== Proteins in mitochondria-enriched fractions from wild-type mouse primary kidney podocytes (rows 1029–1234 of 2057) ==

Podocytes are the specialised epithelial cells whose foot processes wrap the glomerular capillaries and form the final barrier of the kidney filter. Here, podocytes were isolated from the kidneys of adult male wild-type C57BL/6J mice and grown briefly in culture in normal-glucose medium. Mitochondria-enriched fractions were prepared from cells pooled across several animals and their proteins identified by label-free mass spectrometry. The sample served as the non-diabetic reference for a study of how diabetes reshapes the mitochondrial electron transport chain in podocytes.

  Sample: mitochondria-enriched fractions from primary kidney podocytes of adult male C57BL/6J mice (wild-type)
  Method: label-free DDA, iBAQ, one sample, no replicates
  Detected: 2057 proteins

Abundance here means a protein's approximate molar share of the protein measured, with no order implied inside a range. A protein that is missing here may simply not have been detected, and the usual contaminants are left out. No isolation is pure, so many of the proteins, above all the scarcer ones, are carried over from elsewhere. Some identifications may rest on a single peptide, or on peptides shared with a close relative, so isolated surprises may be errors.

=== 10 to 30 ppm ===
  1810026J23Rik
  9030617O03Rik
  Aadat
  Abcb10
  Ablim1
  Acsm3
  Ahnak
  Akr1e1
  Aldh1l1
  Aldob
  Anxa3
  Ap2b1
  Ap2m1
  Arf1
  Arf2
  Arf3
  Arf4
  Arpc1a
  Atp1b4
  Atp2b4
  Aurkaip1
  Bpifa3
  C3
  Cap1
  Car15
  Cars2
  Cct3
  Cd200
  Cd47
  Ces1d
  Cfl2
  Clpb
  Clta
  Coasy
  Cops4
  Crot
  Ctsb
  Ctsz
  Dbnl
  Ddah2
  Ddx17
  Ddx5
  Dhodh
  Diablo
  Dlg1
  Dync1i2
  Dynlrb1
  Eef1d
  Eif4a2
  Emc3
  Eva1b
  F11r
  Farp1
  Fars2
  Fhit
  Flrt2
  Fus
  Fxn
  Galc
  Ggt1
  Gna11
  Gpd1l
  Gpi1
  Gtpbp3
  Hao2
  Hars2
  Hmgcs2
  Hnrnpu
  Hp1bp3
  Hras
  Hsdl1
  Hspb1
  Htra2
  Irgm1
  Isca2
  Itga1
  Itga6
  Itm2b
  Kcnj10
  Kras
  Krt7
  Krt8
  L1cam
  Lamb1
  Lamp1
  Letmd1
  Lims1
  Lmna
  Marcks
  Mlycd
  Mrpl19
  Mrpl20
  Mrpl28
  Mrpl55
  Mrpl9
  Mrps16
  Mrps30
  Mrps5
  Mrps9
  Mtdh
  Mtfp1
  Mthfs
  Mthfsl
  Mtif2
  Mtpap
  Myh11
  Myo1e
  Napsa
  Nceh1
  Ndrg1
  Nsf
  Oxa1l
  Oxsm
  Parl
  Parva
  Pcbp2
  Pcmt1
  Pdf
  Pdk4
  Pdpr
  Pgrmc2
  Plgrkt
  Polrmt
  Ppp1r42
  Ppp2r1a
  Prkcsh
  Psma7
  Psme1
  Ptrh2
  Purb
  Rab5b
  Rhog
  Rnf2
  Rpl26
  Rpl3
  Rps23
  S100a1
  S100a6
  Sacm1l
  Sco2
  Sdhaf1
  Sdhd
  Serbp1
  Serpinh1
  Sfpq
  Sgcd
  Sirt3
  Sirt5
  Slc12a3
  Slc25a22
  Slc25a30
  Slc25a45
  Slc30a9
  Slc5a3
  Snap23
  Snd1
  Sntb1
  Sorbs2
  Sorbs3
  Spg7
  Srsf2
  St13
  Synpo
  Taar6
  Tax1bp3
  Tinag
  Tjp1
  Tmed4
  Tmem150c
  Tmem177
  Tmem70
  Tmx2
  Tmx3
  Tpt1
  Trmu
  Ube2v1
  Ube4b
  Uqcc3
  Vcp
  Wars2
  Wdr1
  Ywhah
  Zmpste24
  Zyx

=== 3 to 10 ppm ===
  Anxa11
  Bak1
  Chmp4b
  Cldn19
  Dcakd
  Dnm2
  Emc8
  Hccs
  Hnrnpdl
  Klhdc7a
  Map4
  Nebl
  Nln
  Pa2g4
  Pak2
  Pdlim5
  Pipox
  Pnpla8
  Praf2
  Rplp0
  Rtcb
  Tmpo